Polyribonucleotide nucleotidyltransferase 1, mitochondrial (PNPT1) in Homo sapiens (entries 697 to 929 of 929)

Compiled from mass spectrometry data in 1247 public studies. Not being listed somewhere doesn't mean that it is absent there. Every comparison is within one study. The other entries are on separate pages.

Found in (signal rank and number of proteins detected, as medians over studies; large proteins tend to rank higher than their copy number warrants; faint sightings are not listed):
• sensorimotor cortex  no. 2200 of 3200 (1 study)
• bile duct  no. 2600 of 4600 (1 study)
• dental pulp stem cells  no. 2700 of 4400 (1 study)
• dentate gyrus  no. 2800 of 4900 (1 study)
• CD34+ bone marrow cells  no. 2600 of 4100 (1 study)
• anterior lens capsule  no. 3000 of 5500 (1 study)
• femoral artery  no. 2500 of 3600 (1 study)
• carotid atherosclerotic plaque  no. 2800 of 4400 (1 study)
• endometrium  no. 2700 of 4000 (1 study)
• urinary bladder  no. 3100 of 4600 (1 study)
• bronchoalveolar lavage fluid  no. 3100 of 4600 (1 study)
• double-positive cells  no. 3500 of 5800 (1 study)
• neurons  no. 3600 of 5800 (1 study)
• brain organoids (Homo sapiens with Oropouche virus)  no. 3500 of 5200 (1 study)
• thoracic aorta  no. 4400 of 6800 (1 study)
• articular chondrocytes  no. 4600 of 7200 (1 study)

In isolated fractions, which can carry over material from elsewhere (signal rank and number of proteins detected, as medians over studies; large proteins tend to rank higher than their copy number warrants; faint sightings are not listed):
• DOK cells, migrasomes  no. 22 of 2300 (1 study)
• U2OS cells, mitochondria  no. 53 of 2100 (1 study)
• K562 cells, mitochondria  no. 92 of 3100 (1 study)
• SH-SY5Y cells, mitochondria  no. 96 of 3000 (1 study)
• PC-3 cells, membranes  no. 160 of 4600 (1 study)
• HCT116 cells, mitochondria  no. 84 of 1000 (1 study)
• K562 cells, mitochondria soluble fraction  no. 130 of 2200 (1 study)
• HEK293T cells, gel filtration complex fractions  no. 110 of 1500 (1 study)
• HEK293T cells, mitochondria  no. 170 of 2800 (3 studies, 160 to 460)
• MOLM-13 cells, mitochondria  no. 160 of 2100 (1 study)
• angular gyrus, sarkosyl-insoluble fraction  no. 300 of 7500 (1 study)
• HEK293 cells, mitochondria  no. 240 of 2900 (7 studies, 180 to 830)
• HAP1 cells, mitochondria  no. 260 of 2700 (1 study)
• K562 cells, NP-40-soluble fraction  no. 360 of 5400 (1 study)
• brain, sarkosyl-insoluble fraction  no. 260 of 2500 (1 study)
• pancreatic cancer cell lines, nucleus  no. 300 of 2800 (1 study)
• HepG2 cells, mitochondria  no. 230 of 1700 (1 study)
• U2OS cells, mitochondria-enriched membranes  no. 350 of 3900 (1 study)
• HL-60 cells, nucleus  no. 240 of 1300 (1 study)
• HEK293 cells, nucleoplasm  no. 420 of 3700 (2 studies, 400 to 440)
• U2OS cells, mitochondrial membranes  no. 510 of 3600 (1 study)
• fibroblasts, mitochondria  no. 420 of 2300 (1 study)
• HD-MB03 cells, nucleus  no. 420 of 2200 (1 study)
• Huh7 cells, cytoplasm  no. 680 of 5700 (1 study)
• fibroblasts, organelles  no. 780 of 6700 (1 study)
• HEK293 cells, soluble fraction  no. 630 of 4300 (1 study)
• RPE1 cells, chromatin  no. 660 of 4600 (1 study)
• fibroblasts, organelles (Homo sapiens with Murine respirovirus)  no. 820 of 6700 (1 study)
• HEK293F cells, microsomes  no. 610 of 3500 (1 study)
• AMO-1 cells, cell surface  no. 500 of 2200 (1 study)
• fibroblasts, nucleus (Homo sapiens with Murine respirovirus)  no. 930 of 6600 (1 study)
• glioblastoma cells, mitochondria-associated membranes  no. 1000 of 7500 (1 study)
• fibroblasts, nucleus  no. 980 of 6600 (1 study)
• adipocytes, mitochondria  no. 540 of 2000 (1 study)
• PC-3 cells, extracellular vesicles  no. 730 of 3600 (1 study)
• K562 cells, mitochondria insoluble fraction  no. 640 of 2700 (1 study)
• NCCIT cells, membranes  no. 720 of 3400 (1 study)
• K562 cells, lysosomal insoluble fraction  no. 750 of 3600 (1 study)
• kidney organoids, cellular fraction  no. 830 of 4100 (1 study)
• pancreatic cancer cell lines, cell surface  no. 790 of 3600 (1 study)
• LAPC-4 cells, extracellular vesicles  no. 1000 of 5600 (1 study)
• HCT116 cells, nucleus  no. 710 of 2700 (3 studies, 540 to 1000)
• induced pluripotent stem cells, mitochondria-enriched membranes  no. 830 of 3300 (1 study)
• engineered vascular tissue, ECM-enriched extract (guanidine)  no. 1300 of 7800 (1 study)
• U2OS cells, nucleus  no. 810 of 3100 (1 study)
• metastatic melanoma tissue, extracellular vesicles  no. 1200 of 6000 (1 study)
• lung cancer cell lines, culture medium  no. 1000 of 4100 (1 study)
• K562 cells, lysosomes  no. 960 of 3700 (1 study)
• retinal pigment epithelium, mitochondria-enriched fraction  no. 1100 of 4100 (1 study)
• MDA-MB-231 cells, membranes  no. 1100 of 4300 (1 study)
• HEK293F cells, cytoplasm  no. 1300 of 5700 (1 study)
• Huh7 cells, nucleus  no. 1100 of 4200 (1 study)
• liver, low-speed pellet  no. 1100 of 3600 (1 study)
• 16HBE14o- cells, microvesicles  no. 1100 of 3800 (1 study)
• cancer-associated fibroblasts, culture medium  no. 1200 of 4100 (1 study)
• BLaER1 cells, chromatin  no. 1300 of 4800 (1 study)
• cerebral cortex, synaptoneurosomes  no. 1500 of 5400 (1 study)
• spinal cord, synaptoneurosomes  no. 1500 of 5500 (1 study)
• engineered vascular tissue, soluble extract  no. 1900 of 8100 (1 study)
• HBEC34-KT cells, culture medium  no. 1500 of 5000 (1 study)

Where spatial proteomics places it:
• mitochondrion  U2OS cells, NCI-H1975 cells, Flp-In 293 cells, MRC-5 cells, fibroblasts, HFFF2 cells, liver, HEK293 cells, SGBS adipocytes, THP-1 cells, iNeurons, iPSC-CMs, CFBE41o- cells, A549 cells

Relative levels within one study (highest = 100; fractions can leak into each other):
• biliary tract cancer cell lines 100, autonomic ganglia cancer cell lines 72, pleura cancer cell lines 71, esophagus cancer cell lines 69, down to kidney cancer cell lines 41
• CAL-51 cells 100, SUM149PT cells 60, BT-20 cells 55, HCC1143 cells 50, down to T47D cells 36
• HCC1599 cells 100, HCC2157 cells 97, SUM185PE cells 63, MDA-MB-468 cells 59, down to BT-549 cells 49
• RKO cells 100, HT-29 cells 82, induced pluripotent stem cells 56
• HL-60 cells 100, KG-1 cells 60, SIG-M5 cells 56, MOLM-13 cells 51, down to ML-2 cells 31
• SK-MEL-3 cells 100, SH-4 cells 93, G-361 cells 70, A375 cells 56, down to SK-MEL-1 cells 43
• KYSE-270 cells 100, SU.86.86 cells 97, TT cells 54, COR-L24 cells 28
• NUGC cells 100, MKN cells 82, HFE cells 23
• HuH-6 cells 100, SNU-182 cells 91, PLC/PRF/5 cells 72, HepG2 cells 70, down to Huh7 cells 24
• Panc 10.05 cells 100, SW1990 cells 75, MIA PaCa-2 cells 58, AsPC-1 cells 57, down to HPAC cells 50
• Huh-6 cells 100, SNU-182 cells 91, PLC/PRF/5 cells 72, HepG2 cells 70, down to Huh7 cells 24
• NCI-H23 cells culture medium 100, NCI-H1437 cells culture medium 50, NCI-H1975 cells culture medium 31
• PANC-1 cells 100, PANC-1 and stellate cell co-culture 83
• KURAMOCHI cells 100, OVSAHO cells 79, CaOV3 cells 78, ES-2 cells 66, down to JHOC-5 cells 48
• MCF10A cells 100, BT-549 cells 33, MDA-MB-231 cells 22
• fractions of HEK293T cells: whole 100, microsomes 41, REEP5-positive ER membrane vesicles 28
• fractions of HEK293T cells: whole 100, SEC61b-positive ER membrane vesicles 71, microsomes 34
• fractions of MDA-MB-231 cells: motile vesicles 100, blebbisomes 51, large extracellular vesicles 23, small extracellular vesicles 4

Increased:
• human A549 cells expressing doxycycline-induced V5-tagged proteins | IFNα (500 U/ml, 16 h) vs no IFNα, in V5-EGFP expressing cells | 2.1-fold (n=3)
• human A549 cells with doxycycline-induced expression of a V5-tagged protein | interferon alpha (500 U/mL, 16 h) vs untreated, in eGFP-expressing cells | 1.7-fold (n=3)
• human A549 cells | influenza A virus infection (18 h) vs mock | 1.6-fold (n=3)
• human A549 lung epithelial cells carrying an ISG15-promoter Renilla reporter (AIR cells) | wild-type IFN-beta 10x vs mock | 2.7-fold (n=3)
• human A549 lung epithelial cells carrying an ISG15-promoter Renilla reporter (AIR cells) | IFN-beta deltaS13 1x vs mock | 2.3-fold (n=3)
• human A549 lung epithelial cells carrying an ISG15-promoter Renilla reporter (AIR cells) | IFN-beta deltaS13 10x vs mock | 3.3-fold (n=3)
• human A549 lung epithelial cells carrying an ISG15-promoter Renilla reporter (AIR cells) | IFN-beta deltaS13 vs wild-type IFN-beta, both at 1x dose | 1.6-fold (n=3)
• adrenal gland tissue from children | adrenocortical tumour vs normal adrenal tissue | 1.5-fold (n=32)
• human stem cell-derived lung alveolar type II epithelial cells | nsp15 K290A EndoU mutant vs wild-type SARS-CoV-2 (72 h) | 1.6-fold (n=3)
• primary B cells isolated from human peripheral blood and cultured | EBV infection (2 days) vs uninfected | 1.5-fold (n=3)
• primary B cells isolated from human peripheral blood and cultured | EBV infection (4 days) vs uninfected | 1.8-fold (n=3)
• primary B cells isolated from human peripheral blood and cultured | EBV infection (7 days) vs uninfected | 1.6-fold (n=3)
• primary B cells isolated from human peripheral blood and cultured | EBV infection (14 days) vs uninfected | 1.5-fold (n=3)
• primary B cells isolated from human peripheral blood and cultured | EBV infection (28 days) vs uninfected | 1.6-fold (n=3)
• human BT-12 atypical teratoid/rhabdoid tumor cells | KIF3A knockdown vs control siRNA | 1.6-fold (n=4)
• human Calu-3 lung adenocarcinoma cells | ancestral SARS-CoV-2 (3 days) vs UV-inactivated ancestral virus | 1.5-fold (n=3)
• human Calu-3 lung adenocarcinoma cells | ancestral SARS-CoV-2 (3 days) vs not infected | 1.5-fold (n=3)
• human Calu-3 lung adenocarcinoma cells | alpha variant SARS-CoV-2 (3 days) vs not infected | 1.6-fold (n=3)
• human Calu-3 lung adenocarcinoma cells | ancestral SARS-CoV-2 (7 days) vs UV-inactivated ancestral virus | 1.6-fold (n=3); this study has 2 more such comparisons
• primary human CD4 T cells | 100 U interferon-beta vs vehicle at time point 7 | 1.7-fold (n=4)
• primary human CD4 T cells | 1000 U interferon-beta vs vehicle at time point 7 | 1.7-fold (n=4)
• colon tissue of patients with metastatic colorectal cancer | primary colorectal carcinoma vs normal adjacent mucosa | 1.9-fold (n=4)
• human neocortex-derived neuroepithelial stem cell cultures | 30 days of differentiation vs undifferentiated stem cells | 2-fold (n=3)
• human neocortex-derived neuroepithelial stem cell cultures | 60 days of differentiation vs undifferentiated stem cells | 2.2-fold (n=3)
• human neocortex-derived neuroepithelial stem cell cultures | 90 days of differentiation vs undifferentiated stem cells | 2.6-fold (n=3)
• human neocortex-derived neuroepithelial stem cell cultures | 120 days of differentiation vs undifferentiated stem cells | 2.3-fold (n=2)
• adipocytes differentiated in culture from stromal vascular fraction cells of human subcutaneous adipose tissue | rosiglitazone vs solvent control | 2-fold (n=7)
• laser-microdissected epithelial cells from human fallopian tube lesions and high-grade serous carcinoma | invasive carcinoma vs FOXJ1-negative epithelium | 1.9-fold (n=6)
• human gingival fibroblasts cultured in vitro | HSV-1 infection 36 h vs 0 h | 1.9-fold (n=3)
• human gingival fibroblasts cultured in vitro | HSV-1 infection 48 h vs 0 h | 1.9-fold (n=3)
• human gingival fibroblasts cultured in vitro | HSV-1 infection 72 h vs 0 h | 2.1-fold (n=3)
• patient-derived human glioblastoma stem cells | LAMP2A knockdown vs control | 1.6-fold (n=4)
• human HAP1 cells | USP18 knockout vs wild type, both treated with IFN | 2.1-fold (n=3)
• human HAP1 cells | IFNα2a vs untreated, in USP18 knockout | 3.6-fold (n=3)
• human HFF-1 foreskin fibroblasts | HCMV infection (48 h) vs mock, in wild-type cells | 3.7-fold (n=4)
• human HFF-1 foreskin fibroblasts | HCMV infection (72 h) vs mock, in wild-type cells | 2.9-fold (n=4)
• human HFF-1 foreskin fibroblasts | HCMV infection (48 h) vs mock, in ZAP knockout cells | 3.2-fold (n=4)
• human HFF-1 foreskin fibroblasts | HCMV infection (72 h) vs mock, in ZAP knockout cells | 3.3-fold (n=4)
• human HMC3 microglial cells | narciclasine (24 h) vs DMSO | 1.8-fold (n=3)
• human HMC3 microglial cells | Torin2 (24 h) vs DMSO | 2-fold (n=3)
• induced hepatocytes differentiated from human iPSCs in culture vs human induced pluripotent stem cells | induced hepatocytes vs iPSCs, both control | 2-fold (n=5)
• human induced pluripotent stem cells differentiated into keratinocytes in culture | passage 0 vs day 17 of differentiation | 1.6-fold (n=5)
• human Ff-I01 iPSCs differentiated into hepatocyte-like cells in 2D culture | day 11 of differentiation vs day 0 iPSCs | 1.8-fold (n=3)
• human Ff-I01 iPSCs differentiated into hepatocyte-like cells in 2D culture | day 13 of differentiation vs day 0 iPSCs | 2.4-fold (n=3)
• human Ff-I01 iPSCs differentiated into hepatocyte-like cells in 2D culture | day 17 of differentiation vs day 0 iPSCs | 3.2-fold (n=2)
• immortalized human KM155C25 skeletal muscle satellite cells | differentiation day 3 (72 h) vs proliferating myoblasts (day -1) | 1.4-fold (n=3)
• immortalized human KM155C25 skeletal muscle satellite cells | differentiation day 4 (96 h) vs proliferating myoblasts (day -1) | 1.5-fold (n=3)
• liver tissue from patients with hepatocellular carcinoma | hepatocellular carcinoma tumor vs adjacent non-tumor tissue | 2.3-fold (n=124)
• human MCF-7 breast cancer cells FACS-sorted from 3D spheroids | co-culture with neural progenitor cells vs spheroids alone | 1.3-fold (n=4)
• human MM.1S multiple myeloma cells | E14 (1 µM, 18 h) vs DMSO | 2.2-fold (n=4)
• in vitro polarized macrophages derived from blood monocytes of healthy donors | M1 polarization (LPS + IFN-gamma) vs M2 polarization (IL-4 + IL-13) | 2.7-fold (n=3)
• primary human nasal epithelial cells differentiated at air-liquid interface | SARS-CoV-2 infection (72 h) vs mock infection | 1.3-fold (n=6)
• pancreatic cells differentiated in vitro from human embryonic stem cell line HUES8 | day 59 duct-like organoids vs day 13 pancreatic progenitors | 1.4-fold (n=3)
• human PaTu-8902 pancreatic cancer cells | 500 nM brequinar (7 days) vs DMSO | 1.6-fold (n=3)
• human PaTu-8902 pancreatic cancer cells | 5 uM brequinar (7 days) vs DMSO | 1.4-fold (n=3)
• vastus lateralis skeletal muscle of adult men | long-term endurance training vs untrained, in men | 1.3-fold (n=9)
• vastus lateralis muscle biopsies of sedentary adults with overweight or obesity | 8 weeks of endurance training (resting biopsy) vs baseline resting | 1.5-fold (n=25)
• patient-derived SU-DIPGXIII diffuse midline glioma cells | FB23-2 (8 µM, 24 h) vs DMSO | quantified only in FB23-2 (n=3)
• human SW620 colorectal cancer cells | oxaliplatin vs untreated, both with OGT knockdown | 1.8-fold (n=3)
• in vitro stimulated primary human T cells | chronic vs acute stimulation at day 6 | 2.4-fold (n=3)
• in vitro stimulated primary human T cells | chronic vs acute stimulation at day 8 | 2.9-fold (n=3)
• human THP-1 cells | Semliki Forest virus infection vs mock | 1.5-fold (n=4)
• human THP-1 monocytic cells | interferon alpha (10 ng/mL, 16 h) vs untreated | 1.5-fold (n=3)
• PMA-differentiated human THP-1 cells expressing dCas9-KRAB (CRISPRi) | LPS (100 ng/ml, 8 h) vs unstimulated | 1.6-fold (n=6)
• human THP-1 monocytic cells | 40 nM bis-HTE-dd-cGAMP for 18 h vs untreated | 1.5-fold (n=4)
• PMA-differentiated human THP-1 macrophages | MVA infection (12 h) vs mock-infected (12 h) | 1.5-fold (n=2)
• PMA-differentiated human THP-1 macrophages | MVA infection with cytosine arabinoside (12 h) vs mock-infected (12 h) | 1.4-fold (n=2)
• PMA-differentiated human THP-1 macrophages | heat-inactivated MVA (12 h) vs mock-infected (12 h) | 1.7-fold (n=2)
• human TOV-112D ovarian cancer cells treated with transfection reagent | tRNALeu(TAA) transfection vs no tRNA, both with 100 nM camptothecin | 2-fold (n=3)
• human U251 glioblastoma cells under continuous temozolomide treatment | temozolomide for 6 days vs untreated | 1.5-fold (n=5)
• human WI-38 fibroblasts made senescent by etoposide treatment | RAD23B siRNA vs non-targeting control siRNA, in etoposide-induced senescent cells | 1.4-fold (n=4)

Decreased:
• human 22Rv1 prostate cancer cells | PeS-9 (4 µM, 48 h) vs DMSO vehicle | 1.6-fold (n=3)
• brain tissue from human donors | c9+FTLD-TDP vs healthy control | 2.6-fold (n=10)
• human BT-549 breast cancer cells vs human MCF-10A breast epithelial cells | BT-549 triple-negative breast cancer cells vs non-tumorigenic MCF-10A cells | 3-fold (n=9)
• engineered cardiac microtissues from human embryonic stem cell-derived cardiomyocytes and fibroblasts | hESC-macrophage engraftment vs no macrophages, day 14 | 2.2-fold (n=9)
• human cerebral organoids derived from stem cells | day 25 vs day 0 of differentiation | 1.7-fold (n=4)
• human cerebral organoids derived from stem cells | day 43 vs day 0 of differentiation | 1.9-fold (n=4)
• human cerebral organoids derived from stem cells | day 70 vs day 0 of differentiation | 2.2-fold (n=4)
• human cerebral organoids derived from stem cells | day 120 vs day 0 of differentiation | 2.1-fold (n=4)
• 10-week cortical organoids differentiated from human induced pluripotent stem cells vs human induced pluripotent stem cells (UCLiOO017-A-1 line) | cortical organoids (IDMA medium) vs undifferentiated iPSCs | 1.9-fold (n=3)
• frontal cortex tissue homogenates from human donors | cerebral amyloid angiopathy vs non-demented controls (Braak 0-3) | 1.5-fold (n=5)
• human HEK293 cells | MRPS27 knockout vs wild type | 1.6-fold (n=4)
• human HEK293T cells | chronic heat stress 39 °C for 4 days vs 37 °C, Hsp90α knockout | 1.8-fold (n=3)
• human HEK293T cells | chronic heat stress 39 °C for 4 days vs 37 °C, Hsp90β knockout | 1.7-fold (n=3)
• human HEK293T cells | cysteine-free medium vs complete medium (24 h) | 1.8-fold (n=4)
• immature hepatocytes (day 16 of differentiation) derived from human embryonic stem cells | HNF4A DNA-binding domain deletion vs wild type, at day 16 | 1.6-fold (n=4)
• human hTERT RPE-1 retinal pigment epithelial cells | ionizing radiation-induced senescence vs proliferating cells | 1.8-fold (n=4)
• lysosomes isolated by Lyso-IP from human K562 CRISPRi cells (total lysosomal extract) | MYLIP knockdown vs non-targeting control | 1.4-fold (n=3)
• human LUHMES cells differentiated towards neurons in culture | day 15 of differentiation vs day 0, wild type | 2.1-fold (n=3)
• human MCF10A cells | TGF-β1 (10 days) vs untreated | 1.6-fold (n=2)
• human MCF7 breast cancer cells | long-term estrogen-deprived (LTED) vs parental, both serum-starved and unstimulated | 1.7-fold (n=3)
• human MCF7 breast cancer cells | long-term estrogen-deprived (LTED) cells in their own estrogen-free medium vs parental cells in normal medium | 2-fold (n=3)
• human MCF7 breast cancer cells | long-term estrogen deprivation vs parental regular medium | 2.1-fold (n=3)
• human MDA-MB-231 triple-negative breast cancer cells | TR-57 (150 nM, 48 h) vs DMSO vehicle | 4.7-fold (n=11)
• human MDA-MB-231 breast cancer cells vs human MCF-10A breast epithelial cells | MDA-MB-231 triple-negative breast cancer cells vs non-tumorigenic MCF-10A cells | 4.4-fold (n=9)
• primary human monocyte-derived macrophages differentiated in vitro from blood CD14+ monocytes | M2a (M-CSF, then IL-4 and IL-13) vs M1 (GM-CSF, then LPS and IFN-γ) | 5.5-fold (n=4)
• primary human monocyte-derived macrophages differentiated in vitro from blood CD14+ monocytes | M2c (M-CSF, then IL-10) vs M1 (GM-CSF, then LPS and IFN-γ) | 13-fold (n=4)
• human ReNcell neural stem cells differentiated into neurons | day 3 vs day 0 of neuronal induction, 2D culture | 1.4-fold (n=2)
• human ReNcell neural stem cells differentiated into neurons | day 8 vs day 0 of neuronal induction, 2D culture | 1.4-fold (n=2)
• human SH-SY5Y neuroblastoma cells | differentiated vs undifferentiated, wild type | 1.5-fold (n=3)

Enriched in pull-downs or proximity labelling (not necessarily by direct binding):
• anti-HA pull-downs of ER-enriched post-mitochondrial fractions from human A549 cells | calnexin-HA pull-down vs untagged-cell pull-down, mock-infected | quantified only in CNX-HA mock (n=6)
• biotinylated DNA pull-downs from nuclear extracts of human glioblastoma stem cells | IQGAP3 promoter region 1 DNA pull-down vs control pull-down | quantified only in promoter region 1 (n=2)
• streptavidin pull-downs of biotinylated proteins from human HCT116 cells | BioID2-CLUH vs GFP-BioID2 | quantified only in BioID2-CLUH (n=3)
• streptavidin pull-downs of biotinylated proteins from human HCT116 cells expressing endogenous miniTurbo fusions | TOM20-miniTurbo BioID vs CPT1A-miniTurbo BioID control | 40-fold (n=2)
• anti-DDX5 immunoprecipitates from human HCT116 cells | DDX5 IP vs IgG IP, mock-infected | quantified only in Mock DDX5 (n=2)
• anti-DDX5 immunoprecipitates from human HCT116 cells | DDX5 IP vs IgG IP, SINV-infected | quantified only in SINV DDX5 (n=3)
• poly(A) RNA-bound proteins from mitochondria isolated from 4-thiouridine-labelled human HEK293e cells | UV crosslinked vs non-crosslinked | quantified only in crosslinked (n=3)
• streptavidin pull-downs of probe-labeled proteins from HEK293 cell lysate | 10 µM P4:30 probe vs DMSO without probe | 9-fold (n=4, technical repeats)
• streptavidin pull-downs of biotin-labelled proteins from human HEK293 cells expressing mitochondrial matrix-targeted APEX2 | MTS-APEX2 labelling pull-down vs negative control | 83-fold (n=3)
• streptavidin pull-downs of biotinylated proteins from human HEK293T cells transiently expressing APEX2 fusion proteins | GPER1-APEX2 with estradiol vs APEX2-NES control | 2.6-fold (n=3)
• anti-Strep pull-downs from KSHV-infected human TREx-BCBL1-RTA cells expressing strep-tagged proteins | vIRF1 AAA mutant pull-down vs GFP pull-down | quantified only in vIRF1 AAA (n=2)
• immunoprecipitates from human U2OS cells | anti-SUMO2/3 IP vs control IgG IP, in SENP3 knockout cells | 2.7-fold (n=3)

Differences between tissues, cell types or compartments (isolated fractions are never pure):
• Homo sapiens | embryonal carcinoma cells vs foreskin fibroblasts | 2.1-fold higher (n=3)
• Homo sapiens A549 cells | late vs early endosomes, infected without amphotericin B | 1.5-fold higher (n=3)
• archival FFPE triple-negative breast cancer tissue, laser-microdissected cellular neighborhoods | immune-enriched vs tumor-enriched cellular neighborhood | 2.3-fold lower (n=4)
• Homo sapiens CD4+ T cells | membrane/organelle fraction vs cytosol, resting cells | 3.4-fold higher (n=3)
• Homo sapiens cultured cells | nucleus vs cytoplasm in mock-infected cells | 1.7-fold lower (n=4)
• Homo sapiens | embryonic stem cells vs foreskin fibroblasts | 1.7-fold higher (n=3)
• Homo sapiens foreskin fibroblasts | nuclear vs cytoplasmic fraction, mock-infected | 3.3-fold lower (n=3)
• Homo sapiens | HCT116 vs HCT15 cells, both with BSA vehicle | 1.9-fold lower (n=6)
• Homo sapiens HEK293F cells | nuclear fraction vs cytoplasmic fraction | 2.7-fold lower (n=4)
• human HEK293T cells expressing cleavable epitope-tagged REEP5 | microsomes vs cell lysate | 2.5-fold lower (n=3)
• human HEK293T cells expressing cleavable epitope-tagged SEC61b | microsomes vs cell lysate | 3-fold lower (n=3)
• Homo sapiens | hepatic stellate cells vs hepatocytes | 1.9-fold lower (n=3)
• Homo sapiens | HepG2 cells vs PH5CH hepatocytes | 1.7-fold higher (n=3)
• Homo sapiens | HT-29 cells vs iPSCs | 1.5-fold higher (n=3)
• Homo sapiens | Huh-7 Lunet hepatoma cells vs HEK293 cells | 1.6-fold lower (n=4)
• Homo sapiens iPSC-derived cortical neurons | neurites vs somata, wild-type ZNF804A | 1.8-fold lower (n=5)
• extracellular vesicles from conditioned medium of human Jurkat cells | 100,000 g pellet vs 10,000 g pellet | 25-fold lower (n=3)
• Homo sapiens | KURAMOCHI vs NIHOVCAR3 cells | 1.5-fold higher (n=6)
• Homo sapiens | liver sinusoidal endothelial cells vs hepatocytes | 2.5-fold lower (n=3)
• extracellular vesicles from human MDA-MB-231 breast cancer cells | MoVes vs small EVs | 28-fold higher (n=3)
• Homo sapiens | PC3 vs 22RV1 cells, both vehicle controls in full medium | 2.1-fold higher (n=2)
• Homo sapiens | RKO cells vs iPSCs | 1.8-fold higher (n=3)
• Homo sapiens | subacromial bursa vs supraspinatus tendon | 2.4-fold higher (n=7)
• Homo sapiens | visceral vs subcutaneous adipose tissue | 4.1-fold lower (n=32)

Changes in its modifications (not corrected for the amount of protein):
• K89 GlyGly(K) remnant of ubiquitin and ISG15 conjugation (Q8TCS8): lipid droplets isolated from oleic acid-treated, Mycobacterium tuberculosis-infected human THP-1 macrophages | ISG15 knockdown vs control | quantified only in Control (n=3)
• S754 phosphorylation (Q8TCS8): human MIA PaCa-2 pancreatic cancer cells | MRTX1257 (24 h) vs DMSO | 2-fold higher (n=4)